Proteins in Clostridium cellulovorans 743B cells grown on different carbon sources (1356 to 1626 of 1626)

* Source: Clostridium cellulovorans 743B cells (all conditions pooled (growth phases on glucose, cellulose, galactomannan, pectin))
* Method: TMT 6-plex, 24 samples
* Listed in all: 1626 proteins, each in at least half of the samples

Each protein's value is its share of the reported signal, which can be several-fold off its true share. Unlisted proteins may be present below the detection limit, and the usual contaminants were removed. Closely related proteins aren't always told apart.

1356. 302577480 – S-adenosyl-methyltransferase MraW; 38 ppm, seen in 18 of 24
1357. 302577705 – hypothetical protein Clocel_1973; 38 ppm, seen in 12 of 24
1358. 302579900 – hypothetical protein Clocel_4251; 37 ppm, seen in 12 of 24
1359. 302577910 – hypothetical protein Clocel_2179; 37 ppm, seen in 18 of 24
1360. 302580004 – replicative DNA helicase; 37 ppm, seen in 18 of 24
1361. 302579952 – magnesium and cobalt transport protein CorA; 37 ppm, seen in 18 of 24
1362. 302576386 – cation diffusion facilitator family transporter; 37 ppm
1363. 302579124 – protein of unknown function DUF156; 37 ppm, seen in 18 of 24
1364. 302578620 – protein of unknown function DUF214; 37 ppm, seen in 18 of 24
1365. 302579872 – transcriptional regulator PadR family protein; 37 ppm, seen in 12 of 24
1366. 302578364 – binding-protein-dependent transport systems inner membrane component; 37 ppm, seen in 18 of 24
1367. 302578678 – protein of unknown function DUF1696; 36 ppm, seen in 12 of 24
1368. 302576219 – ABC transporter related; 36 ppm, seen in 12 of 24
1369. 302578853 – histidinol-phosphate aminotransferase; 36 ppm, seen in 18 of 24
1370. 302579981 – beta-lactamase domain protein; 36 ppm, seen in 12 of 24
1371. 302577950 – precorrin-3B C17-methyltransferase; 36 ppm, seen in 12 of 24
1372. 302579287 – SagB-type dehydrogenase domain; 36 ppm, seen in 18 of 24
1373. 302578762 – Domain of unknown function DUF1934; 36 ppm, seen in 12 of 24
1374. 302576817 – YCII-related; 36 ppm, seen in 12 of 24
1375. 302576214 – hypothetical protein Clocel_0450; 36 ppm
1376. 302576526 – hypothetical protein Clocel_0768; 36 ppm, seen in 17 of 24
1377. 302576737 – glycoside hydrolase family 5; 36 ppm, seen in 12 of 24
1378. 302579044 – Heat shock protein 70; 35 ppm, seen in 12 of 24
1379. 302577397 – UvrD/REP helicase; 35 ppm, seen in 18 of 24
1380. 302578376 – Protein of unknown function DUF2179; 35 ppm
1381. 302577144 – polysaccharide deacetylase; 35 ppm, seen in 18 of 24
1382. 302576308 – methyl-accepting chemotaxis sensory transducer; 35 ppm, seen in 12 of 24
1383. 302576477 – transcriptional regulator, DeoR family; 35 ppm, seen in 18 of 24
1384. 302577716 – Methyltransferase type 11; 35 ppm, seen in 12 of 24
1385. 302579471 – hydrogenase large subunit domain protein; 34 ppm, seen in 23 of 24
1386. 302577226 – NADH:flavin oxidoreductase/NADH oxidase; 34 ppm, seen in 12 of 24
1387. 302579079 – 67 kDa myosin-cross-reactive antigen family protein; 34 ppm, seen in 12 of 24
1388. 302576631 – pectate lyase/Amb allergen; 34 ppm, seen in 17 of 24
1389. 302577884 – Zn-finger containing protein; 34 ppm, seen in 12 of 24
1390. 302576399 – Fibronectin type III domain protein; 34 ppm, seen in 18 of 24
1391. 302575876 – thymidylate kinase; 34 ppm, seen in 18 of 24
1392. 302578746 – protein-(glutamine-N5) methyltransferase, release factor-specific; 34 ppm, seen in 12 of 24
1393. 302578455 – maf protein; 33 ppm, seen in 18 of 24
1394. 302579047 – LPXTG-motif cell wall anchor domain protein; 33 ppm, seen in 12 of 24
1395. 302579573 – Phosphoribosyl-AMP cyclohydrolase; 33 ppm, seen in 18 of 24
1396. 302576607 – hypothetical protein Clocel_0849; 33 ppm, seen in 18 of 24
1397. 302575790 – FAD dependent oxidoreductase; 33 ppm, seen in 18 of 24
1398. 302577943 – cobyric acid synthase CobQ; 33 ppm, seen in 12 of 24
1399. 302579243 – prophage antirepressor; 33 ppm, seen in 12 of 24
1400. 302577380 – TfoX domain-containing protein; 33 ppm, seen in 12 of 24
1401. 302576792 – glycoside hydrolase family 3 domain protein; 33 ppm, seen in 12 of 24
1402. 302577775 – chromosome segregation and condensation protein ScpA; 33 ppm, seen in 12 of 24
1403. 302578777 – protein of unknown function DUF291; 32 ppm, seen in 12 of 24
1404. 302576323 – YD repeat-containing protein; 32 ppm, seen in 12 of 24
1405. 302577722 – iron-containing alcohol dehydrogenase; 32 ppm, seen in 12 of 24
1406. 302577796 – cell divisionFtsK/SpoIIIE; 32 ppm, seen in 18 of 24
1407. 302576834 – hypothetical protein Clocel_1087; 32 ppm, seen in 18 of 24
1408. 302576402 – small GTP-binding protein; 31 ppm, seen in 12 of 24
1409. 302576091 – G5 domain protein; 31 ppm, seen in 18 of 24
1410. 302578824 – hypothetical protein Clocel_3149; 31 ppm, seen in 12 of 24
1411. 302575826 – periplasmic solute binding protein; 31 ppm, seen in 23 of 24
1412. 302579761 – peptidase S8 and S53 subtilisin kexin sedolisin; 31 ppm, seen in 23 of 24
1413. 302577111 – pseudouridine synthase; 31 ppm, seen in 18 of 24
1414. 302578857 – hypothetical protein Clocel_3183; 31 ppm, seen in 12 of 24
1415. 302576774 – methyl-accepting chemotaxis sensory transducer; 30 ppm, seen in 12 of 24
1416. 302577489 – protein of unknown function DUF881; 30 ppm, seen in 12 of 24
1417. 302576253 – biotin synthase; 30 ppm, seen in 18 of 24
1418. 302579540 – hypothetical protein Clocel_3886; 30 ppm, seen in 12 of 24
1419. 302577753 – Beta-galactosidase; 30 ppm, seen in 18 of 24
1420. 302576703 – HAD-superfamily hydrolase, subfamily IA, variant 1; 29 ppm, seen in 18 of 24
1421. 302576343 – ABC transporter related; 29 ppm, seen in 18 of 24
1422. 302577443 – flagellar basal-body rod protein FlgB; 29 ppm
1423. 302579357 – tRNA pseudouridine synthase A; 29 ppm, seen in 18 of 24
1424. 302578783 – hypothetical protein Clocel_3105; 29 ppm, seen in 12 of 24
1425. 302575782 – S4 domain protein YaaA; 29 ppm, seen in 12 of 24
1426. 302576610 – hypothetical protein Clocel_0852; 29 ppm, seen in 17 of 24
1427. 302578413 – Lytic transglycosylase catalytic; 28 ppm
1428. 302576641 – Methyltransferase type 11; 28 ppm, seen in 18 of 24
1429. 302577945 – cobalt ABC transporter, ATPase subunit; 28 ppm, seen in 12 of 24
1430. 302579215 – putative transcriptional regulator, XRE family; 28 ppm, seen in 12 of 24
1431. 302576056 – HAD-superfamily hydrolase, subfamily IA, variant 1; 28 ppm, seen in 12 of 24
1432. 302579863 – glutaredoxin-like protein, YruB-family; 28 ppm
1433. 302579862 – FAD-dependent pyridine nucleotide-disulphide oxidoreductase; 28 ppm, seen in 18 of 24
1434. 302578747 – protein of unknown function DUF1385; 27 ppm, seen in 17 of 24
1435. 302576769 – PTS system, beta-glucoside-specific IIABC subunit; 27 ppm, seen in 12 of 24
1436. 302577086 – DNA mismatch repair protein MutS domain protein; 27 ppm, seen in 23 of 24
1437. 302578098 – transcriptional regulator, BadM/Rrf2 family; 27 ppm, seen in 12 of 24
1438. 302576665 – alpha-acetolactate decarboxylase; 27 ppm, seen in 18 of 24
1439. 302577385 – cobalamin B12-binding domain protein; 27 ppm, seen in 12 of 24
1440. 302576156 – 6-phosphofructokinase; 27 ppm, seen in 12 of 24
1441. 302578185 – ABC transporter related; 27 ppm, seen in 12 of 24
1442. 302575808 – Beta-glucosidase; 27 ppm, seen in 12 of 24
1443. 302575982 – transcriptional regulator, AraC family; 27 ppm, seen in 12 of 24
1444. 302575827 – DNA polymerase III, subunits gamma and tau; 27 ppm, seen in 18 of 24
1445. 302579128 – Rhodanese domain protein; 26 ppm, seen in 12 of 24
1446. 302577138 – O-antigen polymerase; 26 ppm
1447. 302578800 – AMP-dependent synthetase and ligase; 26 ppm, seen in 12 of 24
1448. 302575916 – HAD-superfamily hydrolase, subfamily IIA; 26 ppm, seen in 12 of 24
1449. 302577103 – Cupin 2 conserved barrel domain protein; 26 ppm, seen in 17 of 24
1450. 302577119 – AIR synthase related protein domain protein; 26 ppm, seen in 12 of 24
1451. 302577607 – sun protein; 26 ppm, seen in 12 of 24
1452. 302575931 – CMP/dCMP deaminase zinc-binding; 26 ppm, seen in 12 of 24
1453. 302575929 – GCN5-related N-acetyltransferase; 26 ppm, seen in 12 of 24
1454. 302576736 – Kelch repeat type 1-containing protein; 25 ppm, seen in 12 of 24
1455. 302578486 – diguanylate cyclase with TPR repeats; 25 ppm, seen in 12 of 24
1456. 302576699 – hypothetical protein Clocel_0943; 25 ppm, seen in 12 of 24
1457. 302577068 – SNF2-related protein; 25 ppm, seen in 18 of 24
1458. 302577426 – CheC, inhibitor of MCP methylation; 25 ppm
1459. 302577018 – PDZ/DHR/GLGF domain protein; 25 ppm, seen in 12 of 24
1460. 302578323 – Electron transfer flavoprotein alpha subunit; 25 ppm, seen in 12 of 24
1461. 302578235 – LPXTG-motif cell wall anchor domain protein; 24 ppm, seen in 12 of 24
1462. 302576433 – tRNA pseudouridine synthase A; 24 ppm, seen in 18 of 24
1463. 302579703 – transcriptional regulator, LacI family; 24 ppm, seen in 12 of 24
1464. 302578860 – hypothetical protein Clocel_3186; 23 ppm, seen in 12 of 24
1465. 302577958 – cobalamin biosynthesis protein CbiD; 23 ppm, seen in 12 of 24
1466. 302578165 – ATPase associated with various cellular activities AAA_3; 23 ppm, seen in 12 of 24
1467. 302579335 – YbbR family protein; 23 ppm, seen in 18 of 24
1468. 302579027 – phosphomethylpyrimidine kinase; 23 ppm, seen in 12 of 24
1469. 302579886 – regulatory protein ArsR; 23 ppm, seen in 18 of 24
1470. 302579149 – phosphoribosyltransferase; 23 ppm, seen in 12 of 24
1471. 302576937 – ABC transporter related; 23 ppm, seen in 12 of 24
1472. 302580028 – transcriptional regulator, HxlR family; 23 ppm, seen in 23 of 24
1473. 302579546 – Interferon-induced transmembrane protein; 22 ppm, seen in 12 of 24
1474. 302579247 – prophage antirepressor; 22 ppm, seen in 12 of 24
1475. 302577843 – Formiminotransferase-cyclodeaminase; 22 ppm, seen in 18 of 24
1476. 302576129 – peptidase M15B and M15C DD-carboxypeptidase VanY/endolysin; 22 ppm, seen in 12 of 24
1477. 302577348 – amidophosphoribosyltransferase; 22 ppm, seen in 18 of 24
1478. 302578799 – amidohydrolase 2; 22 ppm, seen in 12 of 24
1479. 302579910 – ABC-type bacteriocin transporter; 22 ppm, seen in 12 of 24
1480. 302579938 – hypothetical protein Clocel_4293; 22 ppm, seen in 23 of 24
1481. 302579712 – GCN5-related N-acetyltransferase; 21 ppm, seen in 18 of 24
1482. 302578849 – PhoH family protein; 21 ppm, seen in 12 of 24
1483. 302579488 – ABC transporter related; 21 ppm, seen in 12 of 24
1484. 302576482 – glycosyl transferase family 28; 21 ppm, seen in 12 of 24
1485. 302576277 – binding-protein-dependent transport systems inner membrane component; 21 ppm, seen in 18 of 24
1486. 302577437 – flagellar protein FlaG protein; 21 ppm, seen in 18 of 24
1487. 302579454 – RNA-binding S4 domain protein; 21 ppm, seen in 12 of 24
1488. 302575800 – hypothetical protein Clocel_0022; 21 ppm, seen in 12 of 24
1489. 302576052 – 2,3-dimethylmalate lyase; 21 ppm, seen in 18 of 24
1490. 302576675 – glycoside hydrolase family 31; 20 ppm, seen in 18 of 24
1491. 302577013 – Protein of unknown function DUF2179; 20 ppm, seen in 12 of 24
1492. 302578088 – flagellin domain protein; 20 ppm, seen in 12 of 24
1493. 302578834 – hypothetical protein Clocel_3160; 20 ppm, seen in 18 of 24
1494. 302579487 – ABC transporter related; 20 ppm, seen in 12 of 24
1495. 302576575 – putative bacteriocin ABC transporter, bacteriocin-binding protein; 19 ppm, seen in 12 of 24
1496. 302577125 – hypothetical protein Clocel_1384; 19 ppm, seen in 23 of 24
1497. 302576192 – protein of unknown function UPF0061; 19 ppm, seen in 12 of 24
1498. 302576336 – ABC transporter related; 19 ppm, seen in 12 of 24
1499. 302579235 – transcriptional regulator, AbrB family; 19 ppm
1500. 302577954 – Cobalamin synthesis G-like; 19 ppm, seen in 12 of 24
1501. 302579113 – prolipoprotein diacylglyceryl transferase; 19 ppm, seen in 18 of 24
1502. 302577312 – ferric uptake regulator, Fur family; 19 ppm, seen in 12 of 24
1503. 302576365 – uracil-DNA glycosylase; 19 ppm, seen in 18 of 24
1504. 302578067 – Hemolysin-type calcium-binding region; 19 ppm, seen in 12 of 24
1505. 302577417 – protein of unknown function DUF1292; 19 ppm, seen in 18 of 24
1506. 302576150 – Peptidoglycan glycosyltransferase; 18 ppm, seen in 12 of 24
1507. 302576439 – peptidase U61 LD-carboxypeptidase A; 18 ppm, seen in 18 of 24
1508. 302579111 – stationary-phase survival protein SurE; 18 ppm, seen in 12 of 24
1509. 302579658 – DNA-cytosine methyltransferase; 18 ppm, seen in 18 of 24
1510. 302578847 – extracellular solute-binding protein family 1; 18 ppm, seen in 18 of 24
1511. 302579045 – heat shock protein DnaJ domain protein; 18 ppm, seen in 18 of 24
1512. 302577326 – ABC transporter related; 18 ppm, seen in 18 of 24
1513. 302577928 – hypothetical protein Clocel_2200; 18 ppm, seen in 17 of 24
1514. 302579120 – Peptidase M23; 18 ppm, seen in 18 of 24
1515. 302576624 – 2'-5' RNA ligase; 18 ppm, seen in 12 of 24
1516. 302576362 – transcriptional regulator, AraC family; 17 ppm, seen in 18 of 24
1517. 302575907 – hypothetical protein Clocel_0130; 17 ppm, seen in 18 of 24
1518. 302575956 – transcription activator effector binding; 17 ppm, seen in 12 of 24
1519. 302576865 – transposase YhgA family protein; 17 ppm, seen in 18 of 24
1520. 302579037 – hypothetical protein Clocel_3370; 17 ppm, seen in 18 of 24
1521. 302576140 – excinuclease ABC, C subunit; 17 ppm, seen in 12 of 24
1522. 302577148 – DNA polymerase III, delta subunit; 17 ppm, seen in 12 of 24
1523. 302579077 – FAD-dependent pyridine nucleotide-disulphide oxidoreductase; 17 ppm, seen in 12 of 24
1524. 302578448 – septum site-determining protein MinC; 17 ppm, seen in 12 of 24
1525. 302579926 – alpha amylase catalytic region; 17 ppm, seen in 12 of 24
1526. 302575883 – methyltransferase small; 16 ppm, seen in 12 of 24
1527. 302576976 – cyclase family protein; 16 ppm, seen in 12 of 24
1528. 302576810 – Xylose isomerase domain-containing protein TIM barrel; 16 ppm, seen in 18 of 24
1529. 302579751 – inner-membrane translocator; 16 ppm, seen in 12 of 24
1530. 302578815 – oxidoreductase domain protein; 15 ppm, seen in 17 of 24
1531. 302578667 – hypothetical protein Clocel_2987; 15 ppm, seen in 18 of 24
1532. 302576897 – hypothetical protein Clocel_1153; 15 ppm
1533. 302579705 – hypothetical protein Clocel_4054; 15 ppm, seen in 12 of 24
1534. 302578902 – hypothetical protein Clocel_3228; 15 ppm, seen in 12 of 24
1535. 302576079 – Peptidoglycan-binding domain 1 protein; 15 ppm, seen in 12 of 24
1536. 302576257 – GntR domain protein; 15 ppm, seen in 12 of 24
1537. 302578822 – hypothetical protein Clocel_3147; 15 ppm, seen in 12 of 24
1538. 302578979 – RNA polymerase, sigma-24 subunit, ECF subfamily; 15 ppm, seen in 12 of 24
1539. 302576298 – metal-dependent phosphohydrolase HD sub domain; 15 ppm, seen in 18 of 24
1540. 302576309 – extracellular solute-binding protein family 1; 15 ppm, seen in 12 of 24
1541. 302579280 – lipase class 3; 15 ppm, seen in 12 of 24
1542. 302576466 – hypothetical protein Clocel_0707; 15 ppm, seen in 18 of 24
1543. 302575952 – alpha/beta superfamily hydrolase; 15 ppm, seen in 12 of 24
1544. 302579735 – transcriptional regulator, TetR family; 15 ppm, seen in 12 of 24
1545. 302576819 – glycoside hydrolase family 4; 15 ppm, seen in 18 of 24
1546. 302578411 – phosphatidylinositol-specific phospholipase C X region; 15 ppm, seen in 12 of 24
1547. 302577448 – hypothetical protein Clocel_1716; 14 ppm, seen in 18 of 24
1548. 302576981 – ABC transporter transmembrane region; 14 ppm, seen in 12 of 24
1549. 302579324 – Radical SAM domain protein; 14 ppm, seen in 17 of 24
1550. 302577669 – deoxyxylulose-5-phosphate synthase; 14 ppm, seen in 12 of 24
1551. 302576918 – glycoside hydrolase family 8; 14 ppm, seen in 12 of 24
1552. 302577188 – protein of unknown function UPF0054; 14 ppm, seen in 12 of 24
1553. 302577993 – Xylose isomerase domain-containing protein TIM barrel; 14 ppm, seen in 18 of 24
1554. 302576371 – glycosyl transferase group 1; 14 ppm, seen in 12 of 24
1555. 302578668 – hypothetical protein Clocel_2988; 14 ppm, seen in 12 of 24
1556. 302577643 – hypothetical protein Clocel_1911; 14 ppm, seen in 12 of 24
1557. 302577411 – 2-amino-4-hydroxy-6-hydroxymethyldihydropteridine pyrophosphokinase; 14 ppm, seen in 12 of 24
1558. 302577108 – pullulanase, type I; 13 ppm, seen in 12 of 24
1559. 302577975 – isochorismatase hydrolase; 13 ppm, seen in 12 of 24
1560. 302577126 – hypothetical protein Clocel_1385; 13 ppm, seen in 18 of 24
1561. 302576917 – transcriptional regulator, LacI family; 13 ppm, seen in 17 of 24
1562. 302579329 – cell envelope-related transcriptional attenuator; 13 ppm, seen in 12 of 24
1563. 302575838 – sugar fermentation stimulation protein; 13 ppm, seen in 17 of 24
1564. 302578650 – DNA-(apurinic or apyrimidinic site) lyase; 13 ppm, seen in 12 of 24
1565. 302579000 – membrane-flanked domain; 12 ppm, seen in 12 of 24
1566. 302578543 – sulfatase; 12 ppm, seen in 12 of 24
1567. 302579281 – aminotransferase class-III; 12 ppm, seen in 12 of 24
1568. 302579290 – protein of unknown function DUF181; 12 ppm, seen in 12 of 24
1569. 302578616 – hypothetical protein Clocel_2935; 12 ppm, seen in 12 of 24
1570. 302576995 – Aldose 1-epimerase; 12 ppm, seen in 12 of 24
1571. 302576291 – sulfate adenylyltransferase, large subunit; 12 ppm, seen in 12 of 24
1572. 302579025 – GCN5-related N-acetyltransferase; 12 ppm, seen in 12 of 24
1573. 302580007 – putative PAS/PAC sensor protein; 12 ppm, seen in 12 of 24
1574. 302577576 – glycosyl transferase family 2; 12 ppm, seen in 12 of 24
1575. 302576710 – hypothetical protein Clocel_0956; 12 ppm, seen in 12 of 24
1576. 302579228 – single-strand binding protein; 12 ppm, seen in 12 of 24
1577. 302579141 – Cys/Met metabolism pyridoxal-phosphate-dependent protein; 12 ppm, seen in 12 of 24
1578. 302578916 – glycoside hydrolase family 5; 11 ppm, seen in 12 of 24
1579. 302578742 – Sua5/YciO/YrdC/YwlC family protein; 11 ppm, seen in 12 of 24
1580. 302578623 – cation diffusion facilitator family transporter; 11 ppm, seen in 12 of 24
1581. 302577906 – SNARE associated Golgi protein; 11 ppm, seen in 17 of 24
1582. 302578236 – LPXTG-motif cell wall anchor domain protein; 10 ppm, seen in 12 of 24
1583. 302576361 – methyl-accepting chemotaxis sensory transducer with Cache sensor; 10 ppm, seen in 12 of 24
1584. 302579596 – Beta-ketoacyl synthase; 10 ppm, seen in 12 of 24
1585. 302576191 – UBA/THIF-type NAD/FAD binding protein; 10 ppm, seen in 12 of 24
1586. 302579283 – short-chain dehydrogenase/reductase SDR; 9.4 ppm, seen in 18 of 24
1587. 302578076 – Radical SAM domain protein; 9.4 ppm, seen in 12 of 24
1588. 302579417 – DNA repair protein RadA; 9.3 ppm, seen in 12 of 24
1589. 302576370 – glycosyl transferase family 2; 9.3 ppm, seen in 12 of 24
1590. 302577940 – cobalamin 5'-phosphate synthase; 9.1 ppm, seen in 12 of 24
1591. 302578292 – extracellular solute-binding protein family 1; 9.1 ppm, seen in 12 of 24
1592. 302578228 – putative iron-sulfur protein; 9 ppm, seen in 12 of 24
1593. 302577540 – recombination helicase AddA; 9 ppm, seen in 12 of 24
1594. 302576996 – regulatory protein GntR HTH; 8.9 ppm, seen in 12 of 24
1595. 302577583 – protein of unknown function DUF152; 8.7 ppm, seen in 12 of 24
1596. 302579967 – ABC transporter related; 8.6 ppm, seen in 12 of 24
1597. 302579799 – ABC transporter related; 8.4 ppm, seen in 12 of 24
1598. 302579855 – guanine-specific ribonuclease N1 and T1; 8.4 ppm, seen in 12 of 24
1599. 302578112 – GCN5-related N-acetyltransferase; 8.3 ppm, seen in 18 of 24
1600. 302579343 – hypothetical protein Clocel_3685; 8.2 ppm, seen in 12 of 24
1601. 302579062 – hypothetical protein Clocel_3395; 7.9 ppm, seen in 12 of 24
1602. 302576931 – ABC transporter related; 7.9 ppm, seen in 12 of 24
1603. 302578371 – FeoA family protein; 7.8 ppm, seen in 18 of 24
1604. 302576889 – Dockerin type 1; 7.7 ppm, seen in 12 of 24
1605. 302577436 – carbon storage regulator, CsrA; 7.6 ppm, seen in 12 of 24
1606. 302578122 – DEAD/DEAH box helicase domain protein; 7.5 ppm, seen in 17 of 24
1607. 302578648 – protein of unknown function DUF218; 7.5 ppm, seen in 12 of 24
1608. 302577187 – 7TM receptor with intracellular metal dependent phosphohydrolase; 7 ppm, seen in 12 of 24
1609. 302579506 – amino acid-binding ACT domain-containing protein; 6.9 ppm, seen in 12 of 24
1610. 302578528 – GTP cyclohydrolase II; 6.6 ppm, seen in 18 of 24
1611. 302579557 – sporulation integral membrane protein YtvI; 6.4 ppm, seen in 17 of 24
1612. 302576589 – hypothetical protein Clocel_0831; 6.4 ppm, seen in 12 of 24
1613. 302579917 – regulatory protein DeoR; 6.3 ppm, seen in 12 of 24
1614. 302578798 – hypothetical protein Clocel_3121; 6.1 ppm, seen in 12 of 24
1615. 302577996 – helix-turn-helix domain protein; 5.8 ppm, seen in 12 of 24
1616. 302579176 – Peptidase M15A; 5.8 ppm, seen in 17 of 24
1617. 302576292 – transcriptional regulator, MarR family; 5.6 ppm, seen in 12 of 24
1618. 302579568 – Adenosylcobinamide-phosphate guanylyltransferase; 5.5 ppm, seen in 12 of 24
1619. 302575834 – hypothetical protein Clocel_0057; 5.4 ppm, seen in 12 of 24
1620. 302577460 – flagellar biosynthetic protein FliP; 5.2 ppm, seen in 12 of 24
1621. 302577039 – capsular exopolysaccharide family; 5 ppm, seen in 12 of 24
1622. 302579800 – binding-protein-dependent transport systems inner membrane component; 5 ppm, seen in 12 of 24
1623. 302576816 – transcriptional regulator, AraC family; 4.8 ppm, seen in 12 of 24
1624. 302577757 – condensation domain protein; 4.7 ppm, seen in 12 of 24
1625. 302575802 – methyl-accepting chemotaxis sensory transducer; 4.6 ppm, seen in 12 of 24
1626. 302577723 – dihydroxyacetone kinase, DhaK subunit; 4.2 ppm, seen in 12 of 24